**SM 24:1;O2**

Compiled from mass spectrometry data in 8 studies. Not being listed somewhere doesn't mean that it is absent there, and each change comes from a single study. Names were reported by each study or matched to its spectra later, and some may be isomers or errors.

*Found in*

liver (Mus musculus) | 3 studies
blood plasma (Homo sapiens) | 1 study
spinal cord (Mus musculus) | 1 study
entorhinal cortex (Mus musculus) | 1 study
primary visual cortex (Mus musculus) | 1 study
retina (Mus musculus) | 1 study
choroid/RPE (Mus musculus) | 1 study
liver (Rattus norvegicus) | 1 study